Sus scrofa XP_020946919.1 (early endosome antigen 1)

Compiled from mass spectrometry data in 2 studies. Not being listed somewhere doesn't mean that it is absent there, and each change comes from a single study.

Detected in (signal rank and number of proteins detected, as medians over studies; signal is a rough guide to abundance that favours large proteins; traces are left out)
muscle satellite cells	rank 810 of 2700 (1 study)
skeletal muscle	rank 1200 of 2100 (1 study)

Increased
satellite cells isolated from skeletal muscle of 3-day-old pigs and expanded in culture; differentiated vs proliferating, DMD: 1.7x (n=4)